Efcab6, EF-hand calcium-binding domain-containing protein 6 in Mus musculus [Q6P1E8]

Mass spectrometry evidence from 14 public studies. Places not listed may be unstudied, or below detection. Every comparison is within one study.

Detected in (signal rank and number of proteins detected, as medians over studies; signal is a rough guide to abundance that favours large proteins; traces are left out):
sperm	rank 230 of 4600 (2 studies, 200 to 260)
round spermatids	rank 1800 of 6100 (2 studies, 1400 to 2300)
testis	rank 2000 of 4400 (7 studies, 340 to 2800)
cortical GFP-negative cells	rank 3100 of 4700 (1 study)

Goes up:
medium conditioned for 24 h by gonadal white adipose tissue adipocytes from high-fat-diet-fed mice; medium from Atg7 knockout adipocytes vs medium from wild type adipocytes, both on high-fat diet: 2.7-fold (n=4)
sorted male germ cells from mouse testis; early diplotene vs late pachytene spermatocytes: 3.3-fold (n=3)

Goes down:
sperm from the cauda epididymis of 8-week-old male mice; Tmem232 knockout vs wild type: 2.8-fold (n=3)
testes of adult mice; Mov10l1 conditional knockout vs littermate control: 1.7-fold (n=5)

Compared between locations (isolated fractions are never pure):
Mus musculus; GFP-positive interneurons vs GFP-negative cells, both sham: 3-fold higher (n=6)